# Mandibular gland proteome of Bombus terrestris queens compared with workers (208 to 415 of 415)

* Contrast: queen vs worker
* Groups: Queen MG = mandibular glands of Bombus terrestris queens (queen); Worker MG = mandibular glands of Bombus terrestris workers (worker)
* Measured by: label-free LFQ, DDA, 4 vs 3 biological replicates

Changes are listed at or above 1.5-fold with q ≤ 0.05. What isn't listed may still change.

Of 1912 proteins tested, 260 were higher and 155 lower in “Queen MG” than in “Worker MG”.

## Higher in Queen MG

| id | description | fold change |
| --- | --- | --- |
| XP_020719587.1 | syntaxin-7 | 3.2× |
| XP_003399040.1 | serine/threonine-protein phosphatase 4 regulatory subunit 2 | 3.2× |
| XP_003399616.1 | eukaryotic translation initiation factor 5B | 3.2× |
| XP_020719711.1 | UDP-N-acetylglucosamine--peptide N-acetylglucosaminyltransferase 110 kDa subunit isoform X3 | 3.2× |
| XP_003402232.1 | fibrillin-1 | 3.2× |
| XP_020718242.1 | proline dehydrogenase 1, mitochondrial | 3.2× |
| XP_012164244.1 | solute carrier family 52, riboflavin transporter, member 3-A | 3.2× |
| XP_003394070.1 | THO complex subunit 4 | 3.2× |
| XP_003398970.1 | ADP-ribosylation factor 2 | 3.2× |
| XP_012166021.1 | N-alpha-acetyltransferase 11 | 3.1× |
| XP_003402527.1 | AP-1 complex subunit mu-1 | 3.1× |
| XP_003394770.1 | activated RNA polymerase II transcriptional coactivator p15 | 3.1× |
| XP_003400073.1 | secretory carrier-associated membrane protein 5A isoform X2 | 3.1× |
| XP_012171654.1 | thioredoxin, mitochondrial | 3.1× |
| XP_003399522.1 | lambda-crystallin homolog | 3.1× |
| XP_003393658.1 | translocation protein SEC63 homolog | 3.1× |
| XP_003397416.1 | 40S ribosomal protein S8 | 3× |
| XP_020721760.1 | glutamine-dependent NAD(+) synthetase | 3× |
| XP_012169619.2 | dihydrolipoyllysine-residue acetyltransferase component of pyruvate dehydrogenase complex, mitochondrial | 3× |
| XP_003398713.1 | 60S ribosomal protein L17 | 3× |
| XP_003400955.1 | adenosine kinase 1 isoform X1 | 3× |
| XP_003396049.1 | putative protein FAM10A4 | 2.9× |
| XP_020720326.1 | lissencephaly-1 homolog | 2.9× |
| XP_003393662.1 | mitochondrial fission 1 protein | 2.9× |
| XP_003401519.1 | farnesol dehydrogenase | 2.9× |
| XP_012165601.1 | ubiquitin conjugation factor E4 A | 2.9× |
| XP_003403025.2 | GTP-binding protein 128up | 2.8× |
| XP_020724227.1 | mitochondrial import inner membrane translocase subunit Tim10 B isoform X4 | 2.8× |
| XP_012166303.1 | zinc finger CCCH domain-containing protein 15 homolog | 2.8× |
| XP_012168728.1 | alpha-tocopherol transfer protein-like isoform X2 | 2.8× |
| XP_012166722.1 | protein slit isoform X3 | 2.8× |
| XP_012169413.1 | enhancer of mRNA-decapping protein 4 | 2.8× |
| XP_020723924.1 | probable glutamate--tRNA ligase, mitochondrial | 2.7× |
| XP_020723885.1 | histone H2A.V | 2.7× |
| XP_003399340.1 | SUMO-conjugating enzyme UBC9-B | 2.7× |
| XP_003401434.1 | protein krasavietz | 2.7× |
| XP_003397158.1 | ubiquitin thioesterase OTU1 | 2.7× |
| XP_003400153.1 | proteasomal ubiquitin receptor ADRM1-A | 2.7× |
| XP_012165153.1 | serine/threonine-protein phosphatase 6 regulatory subunit 3 | 2.7× |
| XP_012167278.1 | protein Mo25 isoform X2 | 2.7× |
| XP_012164133.1 |  | 2.7× |
| XP_020723223.1 | mitochondrial import inner membrane translocase subunit Tim17-A | 2.7× |
| XP_003401271.1 | AN1-type zinc finger protein 1 | 2.7× |
| XP_012175233.1 | probable E3 ubiquitin-protein ligase HERC4 | 2.6× |
| XP_012164343.1 | 39S ribosomal protein L17, mitochondrial | 2.6× |
| XP_003403032.1 | toll-interacting protein | 2.6× |
| XP_012164768.1 | cleavage and polyadenylation specificity factor subunit CG7185 isoform X10 | 2.6× |
| XP_003398524.1 | proliferating cell nuclear antigen | 2.6× |
| XP_003395091.1 | alcohol dehydrogenase class-3 | 2.6× |
| XP_003395565.1 | probable maleylacetoacetate isomerase 2 | 2.6× |
| XP_020718615.1 | EH domain-containing protein 3 isoform X1 | 2.6× |
| XP_012169235.1 | conserved oligomeric Golgi complex subunit 2 | 2.6× |
| XP_003397977.1 | phosphopantothenoylcysteine decarboxylase isoform X1 | 2.6× |
| XP_003398444.1 | probable N-acetyltransferase san | 2.6× |
| XP_003402299.1 | 60S ribosomal protein L7a | 2.6× |
| XP_012165279.1 | probable cytosolic iron-sulfur protein assembly protein Ciao1 isoform X2 | 2.5× |
| XP_012166514.1 | apolipoprotein D | 2.5× |
| XP_012164092.1 | 40S ribosomal protein S5 | 2.5× |
| XP_012166340.2 | sister chromatid cohesion protein PDS5 homolog B isoform X4 | 2.5× |
| XP_012173007.1 | phospholipase A-2-activating protein | 2.5× |
| XP_012166849.1 | histone deacetylase Rpd3 | 2.5× |
| XP_012169769.1 | UPF0598 protein CG30010 isoform X2 | 2.5× |
| XP_012171069.1 | unconventional myosin-Va isoform X2 | 2.4× |
| XP_003395160.1 | succinate--CoA ligase | 2.4× |
| XP_003402905.1 | eukaryotic translation initiation factor 3 subunit M isoform X1 | 2.4× |
| XP_020718552.1 | pyruvate kinase isoform X1 | 2.4× |
| XP_012163070.1 | 60S ribosomal protein L12 | 2.4× |
| XP_020723531.1 | glucose dehydrogenase | 2.4× |
| XP_012167993.1 | Golgi SNAP receptor complex member 2 | 2.4× |
| XP_003393635.1 | ATP synthase subunit b, mitochondrial | 2.4× |
| XP_003398478.1 | FIT family protein CG10671 | 2.4× |
| XP_020719953.1 | protein diaphanous isoform X6 | 2.4× |
| XP_020723820.1 | uncharacterized protein LOC100645109 isoform X2 | 2.4× |
| XP_012164320.1 | uncharacterized protein LOC100651401 | 2.3× |
| XP_003395520.1 | ras-related protein Rab-1A | 2.3× |
| XP_003398082.1 | probable 2-oxoglutarate dehydrogenase E1 component DHKTD1, mitochondrial isoform X1 | 2.3× |
| XP_003402258.1 | ER membrane protein complex subunit 4 | 2.3× |
| XP_012172453.1 | zinc transporter 1 isoform X2 | 2.3× |
| XP_012175613.1 | spatacsin isoform X2 | 2.3× |
| XP_012169428.1 | enhancer of mRNA-decapping protein 4 | 2.3× |
| XP_012167550.1 | COP9 signalosome complex subunit 3 | 2.3× |
| XP_012168321.1 | UDP-glucose:glycoprotein glucosyltransferase isoform X3 | 2.3× |
| XP_003398432.1 | pancreatic lipase-related protein 2 | 2.3× |
| XP_003400668.2 | trichohyalin | 2.3× |
| XP_003397981.1 | phosphopantothenoylcysteine decarboxylase isoform X1 | 2.3× |
| XP_003397185.1 | calcium/calmodulin-dependent protein kinase type 1 isoform X2 | 2.3× |
| XP_003402252.1 | ER membrane protein complex subunit 4 | 2.3× |
| XP_012164108.1 | probable phospholipid hydroperoxide glutathione peroxidase isoform X3 | 2.3× |
| XP_012167958.1 | Golgi SNAP receptor complex member 2 | 2.2× |
| XP_003393011.1 | translocon-associated protein subunit beta | 2.2× |
| XP_020723067.1 | ribonuclease Z, mitochondrial isoform X3 | 2.2× |
| XP_020719338.1 | proton-coupled amino acid transporter-like protein pathetic | 2.2× |
| XP_012169290.1 | regulator of nonsense transcripts 1 | 2.2× |
| XP_003395643.1 | WD repeat and FYVE domain-containing protein 2 | 2.2× |
| XP_003394630.1 | clustered mitochondria protein homolog | 2.2× |
| XP_012170352.1 | transmembrane 9 superfamily member 3 | 2.1× |
| XP_003395807.1 | complement component 1 Q subcomponent-binding protein, mitochondrial | 2.1× |
| XP_012169666.1 | transducin beta-like protein 2 isoform X5 | 2.1× |
| XP_012174117.1 | stress-induced-phosphoprotein 1 | 2.1× |
| XP_020723901.1 | histone H2A.V | 2.1× |
| XP_003400538.1 | actin-like protein 6B | 2.1× |
| XP_012164518.1 | uncharacterized protein LOC100651366 | 2.1× |
| XP_012165148.1 | serine/threonine-protein phosphatase 6 regulatory subunit 3 | 2.1× |
| XP_003393626.1 | ATP synthase subunit b, mitochondrial | 2.1× |
| XP_020719273.1 | polyadenylate-binding protein 2-B | 2.1× |
| XP_012164298.1 | C-1-tetrahydrofolate synthase, cytoplasmic isoform X3 | 2× |
| XP_012173203.1 | UTP--glucose-1-phosphate uridylyltransferase isoform X1 | 2× |
| XP_012164423.1 | proteasome subunit alpha type-5 | 2× |
| XP_020718863.1 | replication protein A 70 kDa DNA-binding subunit isoform X2 | 2× |
| XP_003402196.1 | uncharacterized protein LOC100649604 isoform X2 | 2× |
| XP_012168103.1 | protein Mpv17 | 2× |
| XP_020718283.1 | heterogeneous nuclear ribonucleoprotein R, partial | 2× |
| XP_020723834.1 | cytosolic 10-formyltetrahydrofolate dehydrogenase | 2× |
| XP_012168166.1 | 40S ribosomal protein S19 | 2× |
| XP_003393778.1 | putative oxidoreductase GLYR1 homolog | 2× |
| XP_003395169.1 | importin subunit alpha-7 | 1.9× |
| XP_012175825.1 | fatty-acid amide hydrolase 2 | 1.9× |
| XP_003395809.2 | DNA damage-binding protein 1 | 1.9× |
| XP_003403177.1 | ras-related protein Rab-3 isoform X1 | 1.9× |
| XP_020719964.1 | uncharacterized protein LOC100648329 isoform X1 | 1.9× |
| XP_020718555.1 | pyruvate kinase isoform X1 | 1.9× |
| XP_012166266.1 | threonine--tRNA ligase, cytoplasmic isoform X2 | 1.9× |
| XP_012176193.1 | nuclear pore complex protein Nup54 isoform X2 | 1.9× |
| XP_012174082.1 | 5'-AMP-activated protein kinase subunit beta-1 | 1.8× |
| XP_003393379.1 | cytochrome P450 9e2 | 1.8× |
| XP_012168752.1 | proton-coupled amino acid transporter-like protein pathetic isoform X4 | 1.8× |
| XP_020722092.1 | prohibitin-2 isoform X2 | 1.8× |
| XP_020719057.1 | UDP-galactose translocator | 1.8× |
| XP_003398218.1 | SUMO-activating enzyme subunit 2 | 1.8× |
| XP_012166755.1 | glycoprotein-N-acetylgalactosamine 3-beta-galactosyltransferase 1 | 1.8× |
| XP_012173081.1 | RNA-binding protein squid | 1.8× |
| XP_012168890.1 | NHP2-like protein 1 | 1.8× |
| XP_012164537.1 | ufm1-specific protease 2 | 1.8× |
| XP_003397583.2 | anamorsin homolog | 1.7× |
| XP_003402159.1 | ER membrane protein complex subunit 3 | 1.7× |
| XP_012164546.1 | ubiquitin-protein ligase E3A isoform X2 | 1.7× |
| XP_012164034.1 | D-2-hydroxyglutarate dehydrogenase, mitochondrial | 1.7× |
| XP_012165079.1 | ribose-phosphate pyrophosphokinase 1 isoform X3 | 1.7× |
| XP_020721835.1 | tensin-1 | 1.7× |
| XP_003401606.2 | U1 small nuclear ribonucleoprotein A | 1.7× |
| XP_012165410.1 | cell growth-regulating nucleolar protein | 1.7× |
| XP_003398881.1 | sorting nexin-8 isoform X2 | 1.7× |
| XP_012172227.1 | mimitin, mitochondrial | 1.6× |
| XP_003399053.1 | isocitrate dehydrogenase | 1.6× |
| XP_012163133.1 | endoribonuclease Dicer | 1.6× |
| XP_012163276.1 | vacuolar protein sorting-associated protein 35 isoform X2 | 1.6× |
| XP_003401624.1 | U1 small nuclear ribonucleoprotein A | 1.6× |
| XP_012176756.1 | proline dehydrogenase 1, mitochondrial | 1.6× |
| XP_003396661.1 | vesicle transport protein GOT1B | 1.5× |

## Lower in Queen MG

| id | name | fold change |
| --- | --- | --- |
| XP_020718688.1 | neutral and basic amino acid transport protein rBAT | 2.1× |
| XP_003396409.1 | eukaryotic translation initiation factor 3 subunit A | 2.1× |
| XP_012166344.1 | conserved oligomeric Golgi complex subunit 8 | 2.1× |
| XP_012173764.1 | gephyrin | 2.1× |
| XP_012171613.1 | aspartate--tRNA ligase, cytoplasmic | 2.1× |
| XP_012173827.2 | histone-lysine N-methyltransferase SETMAR | 2.1× |
| XP_012173580.1 | protein YIF1B-A | 2.1× |
| XP_012164467.1 | golgin subfamily A member 2 | 2× |
| XP_003399674.1 | uncharacterized protein LOC100650125 | 2× |
| XP_020720575.1 | ras-related GTP-binding protein A | 2× |
| XP_003403142.1 | transmembrane emp24 domain-containing protein bai | 2× |
| XP_012166931.1 | mitochondrial intermediate peptidase | 2× |
| XP_012174268.1 | pyridoxal-dependent decarboxylase domain-containing protein 1 isoform X2 | 2× |
| XP_012166917.1 | solute carrier family 25 member 51 | 2× |
| XP_012164908.1 | mesencephalic astrocyte-derived neurotrophic factor homolog | 2× |
| XP_003399175.1 | protein MEMO1 | 2× |
| XP_020723562.1 | uncharacterized protein LOC100650867 | 2× |
| XP_012173003.1 | ubiquitin-like modifier-activating enzyme atg7 isoform X2 | 2× |
| XP_012168609.1 | casein kinase II subunit alpha isoform X2 | 1.9× |
| XP_012167997.1 | Golgi SNAP receptor complex member 2 | 1.9× |
| XP_003403346.1 | NADH dehydrogenase [ubiquinone] iron-sulfur protein 6, mitochondrial | 1.9× |
| XP_003398447.1 | probable N-acetyltransferase san | 1.9× |
| XP_003395629.1 | alpha-mannosidase 2 | 1.9× |
| XP_003402909.3 | eukaryotic translation initiation factor 3 subunit M isoform X1 | 1.9× |
| XP_020719193.1 | NIF3-like protein 1 isoform X3 | 1.9× |
| XP_012164361.1 | putative OPA3-like protein CG13603 | 1.9× |
| XP_012167287.1 | complex III assembly factor LYRM7 isoform X2 | 1.9× |
| XP_003393077.1 | guanine nucleotide-binding protein G(i) subunit alpha | 1.9× |
| XP_012175767.1 | glucose-6-phosphate 1-dehydrogenase isoform X2 | 1.9× |
| XP_003403138.1 | transmembrane emp24 domain-containing protein bai | 1.9× |
| XP_003395003.1 | AP-1 complex subunit sigma-2 isoform X3 | 1.9× |
| XP_003403196.2 | ras-related protein Rab-3 isoform X1 | 1.9× |
| XP_012163313.1 | long-chain fatty acid transport protein 4 | 1.8× |
| XP_003401232.1 | ATP synthase subunit e, mitochondrial | 1.8× |
| XP_003401364.1 | peroxiredoxin | 1.8× |
| XP_003392860.1 | ubiquitin-like-conjugating enzyme ATG3 | 1.8× |
| XP_012175899.1 | H/ACA ribonucleoprotein complex subunit 3 | 1.8× |
| XP_003402777.1 | farnesol dehydrogenase | 1.8× |
| XP_020719262.1 | polyadenylate-binding protein 2-B | 1.8× |
| XP_003400494.2 | prostaglandin F synthase 1 | 1.8× |
| XP_012169997.1 | steroid receptor RNA activator 1 isoform X2 | 1.8× |
| XP_003400126.1 | cytochrome P450 6a2 | 1.8× |
| XP_012170427.1 | sorting and assembly machinery component 50 homolog isoform X2 | 1.8× |
| XP_020718571.1 | nucleoplasmin-like protein isoform X2 | 1.8× |
| XP_003396973.1 | eukaryotic peptide chain release factor subunit 1 | 1.7× |
| XP_012174843.1 | uridine 5'-monophosphate synthase-like | 1.7× |
| XP_020720038.1 | glycerol-3-phosphate dehydrogenase | 1.7× |
| XP_003401212.1 | trafficking protein particle complex subunit 1 | 1.7× |
| XP_012172285.1 | xaa-Pro aminopeptidase ApepP | 1.7× |
| XP_020724167.1 | mitochondrial import inner membrane translocase subunit Tim10 B isoform X4 | 1.7× |
| XP_003399989.1 | ATPase family AAA domain-containing protein 3 | 1.7× |
| XP_003393106.1 | protein lethal(2)essential for life | 1.6× |
| XP_012165154.1 | serine/threonine-protein phosphatase 6 regulatory subunit 3 | 1.6× |
| XP_003395808.1 | complement component 1 Q subcomponent-binding protein, mitochondrial | 1.6× |
| XP_003396417.1 | galactokinase | 1.6× |
| NP_001267840.1 | fatty acid synthase-like | 1.6× |
| XP_012164879.1 | elongator complex protein 4 | 1.6× |
| XP_003403286.1 | proteasome subunit alpha type-2 | 1.5× |
| XP_012167841.1 | nucleoprotein TPR | 1.5× |